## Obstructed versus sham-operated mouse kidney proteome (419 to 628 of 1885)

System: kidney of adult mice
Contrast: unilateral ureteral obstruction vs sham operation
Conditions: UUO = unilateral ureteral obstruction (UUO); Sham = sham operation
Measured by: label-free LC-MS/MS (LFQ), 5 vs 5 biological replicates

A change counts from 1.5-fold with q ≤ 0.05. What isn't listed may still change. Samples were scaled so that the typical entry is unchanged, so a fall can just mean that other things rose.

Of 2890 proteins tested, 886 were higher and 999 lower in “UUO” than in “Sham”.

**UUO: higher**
gene,accession,fold,replicates agreeing
Clu,Q06890,13-fold,5/5
Naglu,O88325,13-fold,5/5
Scarb2,O35114,13-fold,5/5
Mprip,P97434,13-fold,5/5
Csrp1,P97315,13-fold,5/5
Syne2,Q6ZWQ0,12-fold,5/5
C8a,Q8K182,12-fold,5/5
Ilf3,Q9Z1X4,12-fold,5/5
Tjp2,Q9Z0U1,12-fold,5/5
Myo1d,Q5SYD0,12-fold,5/5
Dcn,P28654,12-fold,5/5
Cfh,P06909,11-fold,5/5
Col1a2,Q01149,11-fold,5/5
Fn1,P11276,10-fold,5/5
Sh3bgrl,Q9JJU8,10-fold,5/5
Parp1,P11103,10-fold,5/5
Tpp2,Q64514,10-fold,5/5
Luc7l2,Q7TNC4,10-fold,5/5
Serpinf2,Q61247,9.9-fold,5/5
Ephx1,Q9D379,9.8-fold,5/5
Mvp,E9Q3X0,9.8-fold,5/5
Tjp1,P39447,9.7-fold,5/5
Napsa,O09043,9.6-fold,5/5
Pea15,Q62048,9.4-fold,5/5
Itgav,P43406,9.4-fold,5/5
Itih1,Q61702,9.2-fold,5/5
Asph,Q8BSY0,9.2-fold,5/5
Vim,P20152,9-fold,5/5
Vasp,P70460,9-fold,5/5
Serpinh1,P19324,8.6-fold,5/5
Lgals1,P16045,8.6-fold,5/5
Dpp7,Q9ET22,8.6-fold,5/5
Cmpk2,Q3U5Q7,8.3-fold,5/5
Ggt5,Q9Z2A9,8.3-fold,5/5
Magoh/Magohb,P61327,8.2-fold,5/5
Chil3,O35744,8.2-fold,5/5
Cyfip1,Q7TMB8,8.2-fold,5/5
Sgpl1,Q8R0X7,8-fold,5/5
Pdlim7,Q3TJD7,8-fold,5/5
Prpf8,Q99PV0,8-fold,5/5
Gaa,P70699,7.9-fold,5/5
Ppp1r12a,Q9DBR7,7.9-fold,5/5
Sorbs2,Q3UTJ2,7.8-fold,5/5
Palld,Q9ET54,7.8-fold,5/5
Sf3b1,Q99NB9,7.8-fold,5/5
Ddx17,Q501J6,7.7-fold,5/5
Dek,Q7TNV0,7.7-fold,5/5
S100a11,P50543,7.7-fold,5/5
Ptma,P26350,7.6-fold,5/5
Itga3,Q62470,7.5-fold,5/5
Tpr,F6ZDS4,7.5-fold,5/5
Ighm,P01872,7.5-fold,5/5
Flii,Q9JJ28,7.5-fold,5/5
Kctd12,Q6WVG3,7.4-fold,5/5
Hp1bp3,Q3TEA8,7.4-fold,5/5
Pdlim5,Q8CI51,7.4-fold,5/5
H1-1,P43275,7.3-fold,5/5
Rbm3,O89086,7.2-fold,5/5
Sh3glb1,Q9JK48,7.2-fold,5/5
Pgm2,Q7TSV4,7.2-fold,5/5
Nedd4,P46935,7.1-fold,5/5
Kpna3,O35344,7.1-fold,5/5
Rprd1b,Q9CSU0,7.1-fold,5/5
Sf3a1,Q8K4Z5,6.9-fold,5/5
Rps6ka3,P18654,6.9-fold,5/5
Nup93,Q8BJ71,6.9-fold,5/5
Itih2,Q61703,6.8-fold,5/5
Hnrnpdl,Q9Z130,6.8-fold,5/5
Man2a1,P27046,6.7-fold,5/5

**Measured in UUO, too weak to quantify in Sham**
gene,protein id,replicates detected
Nfkb1,P25799,5/5
Sigmar1,O55242,4/5
Tgtp1/Tgtp2,Q62293,5/5
Adgre1,Q61549,5/5
Igkv6-32,A0A140T8N9,5/5
Cacna2d1,O08532,5/5
Fkbp10,Q61576,5/5
Tap2,P36371,5/5
Krt20,Q9D312,5/5
Gga1,Q8R0H9,4/5
Plekho2,Q8K124,5/5
Colgalt1,Q8K297,5/5
Supt5h,O55201,5/5
Nup205,B9EJ54,5/5
Arih1,Q9Z1K5,4/5
H2-L,P01897,5/5
Ifi30,Q9ESY9,5/5

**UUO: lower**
gene,accession,fold,replicates agreeing
Pdk2,Q9JK42,14-fold,4/4
Afg3l2,Q8JZQ2,14-fold,4/4
Rars2,Q3U186,14-fold,3/3
Aldh5a1,Q8BWF0,14-fold,5/5
Sdr39u1,Q5M8N4,14-fold,3/3
Cth,Q8VCN5,14-fold,5/5
Slc12a1,P55014,14-fold,5/5
Cyp2e1,Q05421,14-fold,5/5
Ak4,Q9WUR9,14-fold,4/4
Cpox,P36552,13-fold,5/5
Pc,Q05920,13-fold,5/5
Opa1,P58281,13-fold,5/5
Nadk2,Q8C5H8,13-fold,5/5
Cdh16,O88338,13-fold,5/5
Fggy,A2AJL3,13-fold,4/4
Them7,Q9DCP4,13-fold,4/4
Mccc2,Q3ULD5,13-fold,5/5
Cubn,Q9JLB4,13-fold,5/5
Clybl,Q8R4N0,13-fold,5/5
Bckdhb,Q6P3A8,12-fold,5/5
Ndufa3,Q9CQ91,12-fold,4/4
Slc4a4,O88343,12-fold,5/5
Gatm,Q9D964,12-fold,5/5
Slc13a3,Q91Y63,12-fold,2/2
Mccc1,Q99MR8,11-fold,5/5
Ace,P09470,11-fold,4/4
Ces2c,Q91WG0,11-fold,4/4
Tmt1b,Q9DD20,11-fold,5/5
Mettl26,Q9DCS2,11-fold,5/5
Mpv17l,Q99MS3,11-fold,4/4
Acad8,Q9D7B6,11-fold,5/5
Fmo2,Q8K2I3,11-fold,5/5
Inmt,P40936,11-fold,4/4
Epb41,P48193,11-fold,5/5
Acsm5,Q8BGA8,11-fold,4/4
Gstk1,Q9DCM2,10-fold,5/5
Gnai1,B2RSH2,10-fold,3/3
Lrp2,A2ARV4,10-fold,5/5
Ugt3a2,Q8JZZ0,10-fold,4/4
Nqo1,Q64669,10-fold,3/3
Glyat,Q91XE0,10-fold,5/5
Slc67a1,Q78KK3,10-fold,5/5
Calb1,P12658,10-fold,5/5
Acox1,Q9R0H0,9.9-fold,5/5
Acy1,Q99JW2,9.9-fold,5/5
Pmpcb,Q9CXT8,9.8-fold,5/5
Slc5a12,Q49B93,9.7-fold,2/2
Rmdn1,Q9DCV4,9.7-fold,4/4
Ociad2,Q9D8W7,9.6-fold,5/5
Fahd2a,Q3TC72,9.6-fold,5/5
Ass1,P16460,9.5-fold,5/5
Slc23a1,Q9Z2J0,9.4-fold,4/4
Acot8,P58137,9.4-fold,4/4
Agpat3,Q9D517,9.4-fold,5/5
Gstz1,Q9WVL0,9.4-fold,5/5
Amacr,O09174,9.3-fold,5/5
Ggt1,Q60928,9.3-fold,5/5
Ces1f,Q91WU0,9.2-fold,5/5
Acad10,Q8K370,9-fold,5/5
Stard10,Q9JMD3,9-fold,5/5
Dglucy,Q8BH86,8.9-fold,5/5
Kyat1,Q8BTY1,8.9-fold,5/5
Nat8f1,Q9JIZ0,8.9-fold,5/5
Coasy,Q9DBL7,8.8-fold,5/5
Abcb7,Q61102,8.8-fold,5/5
Acox3,Q9EPL9,8.7-fold,5/5
Cisd3,B1AR13,8.7-fold,5/5
Decr2,Q9WV68,8.6-fold,5/5
Mpc1,P63030,8.6-fold,5/5
Hsd17b11,Q9EQ06,8.5-fold,5/5

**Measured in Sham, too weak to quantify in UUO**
gene name,accession,replicates detected
Slc11a2,P49282,5/5
Poldip2,Q91VA6,5/5
Tbc1d10a,P58802,4/5
Dhrs11,Q3U0B3,4/5
Kcnj10,Q9JM63,4/5
Cldn2,O88552,5/5
Hax1,O35387,4/5
Mogat1,Q91ZV4,5/5
Sdc4,O35988,4/5
Flad1,Q8R123,4/5
Coq10b,Q3THF9,5/5
Slc6a6,O35316,5/5
Pex10,B1AUE5,5/5
Nubpl,Q9CWD8,4/5
Slc9a3,G3X939,4/5
Fmo4,Q8VHG0,4/5
A1cf,Q5YD48,5/5
Fn3k,Q9ER35,5/5
Ndrg3,Q9QYF9,4/5
Tmem135,Q9CYV5,5/5
Gfer,P56213,5/5
Hpn,O35453,5/5
Slc30a9,Q5IRJ6,4/5
Abhd3,Q91ZH7,5/5
Mtif2,Q91YJ5,4/5
Calml4,Q91WQ9,5/5
Mrps17,Q9CQE3,4/5
Atp2b4,Q6Q477,5/5
Atp11c,Q9QZW0,4/5
Cmc1,Q9CPZ8,4/5
Araf,P04627,5/5
Slc22a4,Q9Z306,4/5
Galnt11,Q921L8,4/5
Mrps35,Q8BJZ4,5/5
Ecsit,Q9QZH6,4/5
Pigo,Q9JJI6,4/5
Itsn1,Q9Z0R4,5/5
Ndufaf6,A2AIL4,5/5
Mrpl1,Q99N96,4/5
Tom1l2,Q5SRX1,4/5
Tmem177,Q8BPE4,4/5
Dars2,Q8BIP0,4/5
Coa6,Q8BGD8,4/5
Clcnkb/Clcnka,Q9WUB6,5/5
Mrps2,Q924T2,5/5
Atpaf1,Q811I0,5/5
Gpam,Q61586,5/5
Osbpl6,Q8BXR9,5/5
Mrpl11,Q9CQF0,4/5
Gys1,Q9Z1E4,4/5
Nadsyn1,Q711T7,5/5
Mrpl39,Q9JKF7,4/5
Grsf1,Q8C5Q4,4/5
Mttp,O08601,4/5